# LOC100278417 – Thioredoxin X in Zea mays

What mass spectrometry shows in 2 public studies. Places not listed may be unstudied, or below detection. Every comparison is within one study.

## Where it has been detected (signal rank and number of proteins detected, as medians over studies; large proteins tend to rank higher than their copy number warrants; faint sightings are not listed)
* leaf: #550 of 1500 (2 studies, 480 to 620)

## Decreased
* leaves of popcorn inbred line P2 (high nitrogen use efficiency) at V6 stage | low nitrogen (10% N) vs high nitrogen (100% N) | 3.4-fold (n=3)
* leaves of popcorn inbred line L80 (low nitrogen use efficiency) at V6 stage | low nitrogen (10% N) vs high nitrogen (100% N) | 2-fold (n=3)